# COL5A1 Fibrillar collagen NC1 domain-containing protein, Gallus gallus

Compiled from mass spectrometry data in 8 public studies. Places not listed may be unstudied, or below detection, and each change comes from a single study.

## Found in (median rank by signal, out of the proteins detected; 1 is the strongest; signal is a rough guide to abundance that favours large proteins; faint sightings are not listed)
- embryonic fibroblasts — #190 of 2300 (1 study)
- blood plasma — #220 of 660 (1 study)
- skeletal muscle — #550 of 1000 (1 study)
- chondrogenic micromass culture — #1700 of 5900 (1 study)
- bursa of Fabricius (Gallus gallus with Reticuloendotheliosis virus) — #2400 of 5600 (1 study)
- brain — #3500 of 6300 (1 study)

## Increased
- day 6 vs day 1 of chondrogenic culture [chondrogenic micromass cultures from chicken embryonic limb bud chondroprogenitor cells]: 3.8x (n=3)

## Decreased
- severe necrotic enteritis vs control [blood plasma of broiler chickens]: 2.3x (n=9)

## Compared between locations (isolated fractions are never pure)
- migrasomes (collagen) vs cell body [Gallus gallus embryo cells]: 1.8x higher (n=3)
- migrasomes (trypsin) vs cell body [Gallus gallus embryo cells]: 1.9x higher (n=2)